== Cat – Catalase in Cavia porcellus [H0VLR7] ==

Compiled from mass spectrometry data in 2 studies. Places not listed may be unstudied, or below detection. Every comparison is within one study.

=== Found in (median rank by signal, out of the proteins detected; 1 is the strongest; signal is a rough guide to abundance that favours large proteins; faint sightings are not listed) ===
* choroid — rank 160 of 6700 (1 study)
* sclera — rank 270 of 6100 (1 study)
* cochlea — rank 280 of 1300 (1 study)
* retina — rank 650 of 6600 (1 study)